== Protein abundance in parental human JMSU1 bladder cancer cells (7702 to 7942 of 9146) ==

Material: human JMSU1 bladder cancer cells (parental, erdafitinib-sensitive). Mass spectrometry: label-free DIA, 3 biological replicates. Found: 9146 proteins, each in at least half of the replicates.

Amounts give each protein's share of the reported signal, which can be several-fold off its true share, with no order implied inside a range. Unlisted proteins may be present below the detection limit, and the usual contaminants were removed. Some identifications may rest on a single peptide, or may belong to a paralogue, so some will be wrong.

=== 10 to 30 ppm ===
Acyl-coenzyme A thioesterase 11 (ACOT11); Probable inactive tRNA-specific adenosine deaminase-like protein 3 (ADAT3); A-kinase anchor protein 7 isoform gamma (AKAP7); RNA demethylase ALKBH5 (ALKBH5); Ankyrin repeat domain-containing protein 49 (ANKRD49); AP-2 complex subunit sigma (AP2S1); DNA dC->dU-editing enzyme APOBEC-3D (APOBEC3D); AT-rich interactive domain-containing protein 5B (ARID5B); ADP-ribosylation factor-like protein 5B (ARL5B); Arylsulfatase A (ARSA); Asparagine synthetase domain-containing protein 1 (ASNSD1); Cyclic AMP-dependent transcription factor ATF-4 (ATF4); Atrophin-1 (ATN1); Phospholipid-transporting ATPase ID (ATP8B2); B-cell receptor-associated protein 29 (BCAP29); Bcl-2-like protein 1 (BCL2L1); Bcl-2-like protein 2 (BCL2L2).
BET1-like protein (BET1L); BRD4-interacting chromatin-remodeling complex-associated protein-like (BICRAL); Biogenesis of lysosome-related organelles complex 1 subunit 1 (BLOC1S1); Zinc finger protein basonuclin-1 (BNC1); Zinc finger protein basonuclin-2 (BNC2); Biorientation of chromosomes in cell division protein 1 (BOD1); BRI3-binding protein (BRI3BP); BTB/POZ domain-containing protein 2 (BTBD2); Ester hydrolase C11orf54 (C11orf54); Uncharacterized protein C15orf39 (C15orf39); Uncharacterized protein C1orf50 (C1orf50); Mitochondrial protein C2orf69 (C2orf69); Uncharacterized protein C6orf136 (C6orf136); Coiled-coil domain-containing protein 97 (CCDC97); Cyclin-G1 (CCNG1); CD70 antigen (CD70); Cytidine deaminase (CDA).
Cyclin-dependent kinase 10 (CDK10); Cyclin-dependent kinase inhibitor 3 (CDKN3); Cadherin EGF LAG seven-pass G-type receptor 1 (CELSR1); Centromere protein I (CENPI); Centrin-3 (CETN3); Craniofacial development protein 1 (CFDP1); Cell growth regulator with RING finger domain protein 1 (CGRRF1); CBY1-interacting BAR domain-containing protein 1 (CIBAR1); Cytochrome c oxidase assembly factor 1 homolog (COA1); Ubiquinone biosynthesis monooxygenase COQ6, mitochondrial (COQ6); Copine-7 (CPNE7); Cyclic AMP-responsive element-binding protein 3-like protein 4 (CREB3L4); Protein disulfide isomerase CRELD2 (CRELD2); CREB-regulated transcription coactivator 1 (CRTC1); Citrate synthase-lysine N-methyltransferase CSKMT, mitochondrial (CSKMT); CTD small phosphatase-like protein (CTDSPL); CUE domain-containing protein 1 (CUEDC1).
Cysteine-rich and transmembrane domain-containing protein 1 (CYSTM1); Cytohesin-2 (CYTH2); Sphingolipid delta(4)-desaturase DES1 (DEGS1); Derlin-2 (DERL2); Dehydrodolichyl diphosphate synthase complex subunit DHDDS (DHDDS); Protein dispatched homolog 2 (DISP2); DmX-like protein 2 (DMXL2); DnaJ homolog subfamily C member 1 (DNAJC1); Dipeptidyl peptidase 2 (DPP7); Segment polarity protein dishevelled homolog DVL-1 (DVL1); ER degradation-enhancing alpha-mannosidase-like protein 2 (EDEM2); EH domain-containing protein 3 (EHD3); Zinc phosphodiesterase ELAC protein 1 (ELAC1); Very long chain fatty acid elongase 1 (ELOVL1); Ewing's tumor-associated antigen 1 (ETAA1); Fanconi-associated nuclease 1 (FAN1); Fibulin-7 (FBLN7).
F-box/LRR-repeat protein 8 (FBXL8); F-box only protein 4 (FBXO4); Fasciculation and elongation protein zeta-2 (FEZ2); FYVE, RhoGEF and PH domain-containing protein 4 (FGD4); Forkhead box protein G1 (FOXG1); Fucose-1-phosphate guanylyltransferase (FPGT); Ferric-chelate reductase 1 (FRRS1); 40S small subunit processome assembly factor 1 (FSAF1); Gamma-aminobutyric acid receptor-associated protein-like 1 (GABARAPL1); Growth arrest and DNA damage-inducible protein GADD45 alpha (GADD45A); GRB2-associated and regulator of MAPK protein 1 (GAREM1); GATA zinc finger domain-containing protein 1 (GATAD1); Glutamyl-tRNA(Gln) amidotransferase subunit C, mitochondrial (GATC); Glycine amidinotransferase, mitochondrial (GATM); Guanylate-binding protein 2 (GBP2); Golgi to ER traffic protein 4 homolog (GET4); Glucose-induced degradation protein 4 homolog (GID4).
Glutaredoxin-2, mitochondrial (GLRX2); G patch domain-containing protein 3 (GPATCH3); GPN-loop GTPase 3 (GPN3); General transcription factor IIH subunit 3 (GTF2H3); General transcription factor 3C polypeptide 6 (GTF3C6); HMG box-containing protein 1 (HBP1); Histone deacetylase 9 (HDAC9); E3 ubiquitin-protein ligase HECW1 (HECW1); E3 ubiquitin-protein ligase HECW2 (HECW2); Protein HEG homolog 1 (HEG1); Probable E3 ubiquitin-protein ligase HERC3 (HERC3); HLA class II histocompatibility antigen, DM beta chain (HLA-DMB); Homeobox protein Hox-B7 (HOXB7); Putative heat shock protein HSP 90-beta-3 (HSP90AB3P); Insulin-like growth factor-binding protein-like 1 (IGFBPL1); Protein ILRUN (ILRUN); U3 small nucleolar ribonucleoprotein protein IMP3 (IMP3).
Inositol polyphosphate-5-phosphatase A (INPP5A); Transcription factor JunD (JUND); Cysteine-rich protein 2-binding protein (KAT14); Intermediate conductance calcium-activated potassium channel protein 4 (KCNN4); BTB/POZ domain-containing protein KCTD15 (KCTD15); BTB/POZ domain-containing protein KCTD20 (KCTD20); Kelch-like protein 20 (KLHL20); Kelch-like protein 29 (KLHL29); Importin subunit alpha-3 (KPNA4); KICSTOR complex protein kaptin (KPTN); Laminin subunit alpha-4 (LAMA4); Galectin-8 (LGALS8); Hormone-sensitive lipase (LIPE); Lysosomal cobalamin transport escort protein LMBD1 (LMBRD1); Lysophosphatidylcholine acyltransferase 2 (LPCAT2); Transcription factor MafF (MAFF); Mitochondrial antiviral-signaling protein (MAVS).
MAP3K12-binding inhibitory protein 1 (MBIP); Mucolipin-1 (MCOLN1); Mediator of RNA polymerase II transcription subunit 10 (MED10); Mediator of RNA polymerase II transcription subunit 9 (MED9); Major facilitator superfamily domain-containing protein 9 (MFSD9); DBH-like monooxygenase protein 1 (MOXD1); Mitochondrial pyruvate carrier 2 (MPC2); Large ribosomal subunit protein bL36m (MRPL36); Small ribosomal subunit protein uS11m (MRPS11); Small ribosomal subunit protein uS17m (MRPS17); Small ribosomal subunit protein bS18m (MRPS18C); Small ribosomal subunit protein uS3m (MRPS24); Myb/SANT-like DNA-binding domain-containing protein 4 (MSANTD4); RNA-binding protein Musashi homolog 1 (MSI1); Cytochrome b (MT-CYB); Metal regulatory transcription factor 1 (MTF1); Mitochondrial fission process protein 1 (MTFP1).
N-acetylglutamate synthase, mitochondrial (NAGS); N-acyl-phosphatidylethanolamine-hydrolyzing phospholipase D (NAPEPLD); ATP-dependent (S)-NAD(P)H-hydrate dehydratase (NAXD); NADH dehydrogenase [ubiquinone] 1 alpha subcomplex subunit 11 (NDUFA11); NADH dehydrogenase [ubiquinone] 1 subunit C2 (NDUFC2); NF-kappa-B inhibitor beta (NFKBIB); Nucleolar protein 3 (NOL3); Nuclear receptor subfamily 1 group D member 1 (NR1D1); 7-methylguanosine phosphate-specific 5'-nucleotidase (NT5C3B); Mimecan (OGN); Optic atrophy 3 protein (OPA3); tRNA N6-adenosine threonylcarbamoyltransferase, mitochondrial (OSGEPL1); OTU domain-containing protein 1 (OTUD1); Esterase OVCA2 (OVCA2); 3-oxoacyl-[acyl-carrier-protein] synthase, mitochondrial (OXSM); p53 and DNA damage-regulated protein 1 (PDRG1); PiggyBac transposable element-derived protein 1 (PGBD1).
14 kDa phosphohistidine phosphatase (PHPT1); E3 SUMO-protein ligase PIAS2 (PIAS2); Peptidyl-prolyl cis-trans isomerase NIMA-interacting 4 (PIN4); Serine/threonine-protein kinase PINK1, mitochondrial (PINK1); Pleckstrin homology domain-containing family A member 3 (PLEKHA3); Phospholipid phosphatase 3 (PLPP3); Paraneoplastic antigen Ma2 (PNMA2); PR domain zinc finger protein 10 (PRDM10); cGMP-dependent protein kinase 1 (PRKG1); Prostamide/prostaglandin F synthase (PRXL2B); Presenilin-1 (PSEN1); Phosphatidylserine synthase 1 (PTDSS1); Prostacyclin synthase (PTGIS); Peptidyl-tRNA hydrolase 2, mitochondrial (PTRH2); Uncharacterized protein DKFZp434B061 (Q9UF83); R3H domain-containing protein 2 (R3HDM2); Ras-related protein Rab-27B (RAB27B).
Guanine nucleotide exchange factor for Rab-3A (RAB3IL1); Ras-related protein Rab-40C (RAB40C); Prenylated Rab acceptor protein 1 (RABAC1); Rab-like protein 2A (RABL2A/RABL2B); Ral GTPase-activating protein subunit alpha-2 (RALGAPA2); RanBP2-like and GRIP domain-containing protein 4 (RGPD4); Regulating synaptic membrane exocytosis protein 2 (RIMS2); Ribosomal oxygenase 2 (RIOX2); RING finger protein 11 (RNF11); Reactive oxygen species modulator 1 (ROMO1); Protein fantom (RPGRIP1L); Large ribosomal subunit protein P1 (RPLP1); Semaphorin-4F (SEMA4F); Septin-8 (SEPTIN8); Serine incorporator 3 (SERINC3); SH3 and PX domain-containing protein 2A (SH3PXD2A); SUMO-interacting motif-containing protein 1 (SIMC1).
SLAIN motif-containing protein 1 (SLAIN1); Solute carrier family 25 member 32 (SLC25A32); ADP/ATP translocase 3 (SLC25A6); High affinity copper uptake protein 1 (SLC31A1); Sugar phosphate exchanger 3 (SLC37A3); Solute carrier family 66 member 2 (SLC66A2); Large neutral amino acids transporter small subunit 1 (SLC7A5); Schlafen family member 11 (SLFN11); N-lysine methyltransferase SMYD2 (SMYD2); Ankyrin repeat domain-containing protein SOWAHD (SOWAHD); SPRY domain-containing protein 7 (SPRYD7); Sulfiredoxin-1 (SRXN1); START domain-containing protein 10 (STARD10); Stanniocalcin-2 (STC2); Stathmin-3 (STMN3); TATA box-binding protein-associated factor RNA polymerase I subunit D (TAF1D); Tafazzin (TAFAZZIN).
Transcription elongation factor A protein 2 (TCEA2); Transcription elongation factor A protein-like 2 (TCEAL2); Tectonic-2 (TCTN2); TGF-beta receptor type-2 (TGFBR2); THAP domain-containing protein 3 (THAP3); Peroxynitrite isomerase THAP4 (THAP4); Protein THEMIS2 (THEMIS2); TLC domain-containing protein 1 (TLCD1); Transmembrane protein 14DP (TMEM14DP/TMEM14B); Transmembrane protein 179B (TMEM179B); Transmembrane protein 231 (TMEM231); Transmembrane protein 243 (TMEM243); Transmembrane protein 41A (TMEM41A); Transmembrane protein 44 (TMEM44); E3 ubiquitin-protein ligase TRAIP (TRAIP); Tripartite motif-containing protein 44 (TRIM44); Tetraspanin-14 (TSPAN14).
18S rRNA aminocarboxypropyltransferase (TSR3); Thiosulfate:glutathione sulfurtransferase (TSTD1); Thioredoxin, mitochondrial (TXN2); Ubiquitin carboxyl-terminal hydrolase 30 (USP30); Vesicle-associated membrane protein 7 (VAMP7); Vacuolar protein sorting-associated protein 37C (VPS37C); Protein archease (ZBTB8OS); Zinc finger protein 37 homolog (ZFP37); Zinc finger X-chromosomal protein (ZFX); 5'-3' DNA helicase ZGRF1 (ZGRF1); Zinc finger protein with KRAB and SCAN domains 3 (ZKSCAN3); Zinc finger protein 219 (ZNF219); Zinc finger protein 22 (ZNF22); Zinc finger protein 250 (ZNF250); Zinc finger protein 273 (ZNF273); Zinc finger protein 275 (ZNF275); Zinc finger protein 280D (ZNF280D).
Zinc finger protein 7 (ZNF7); Zinc finger protein 787 (ZNF787); Zinc finger SWIM domain-containing protein 7 (ZSWIM7).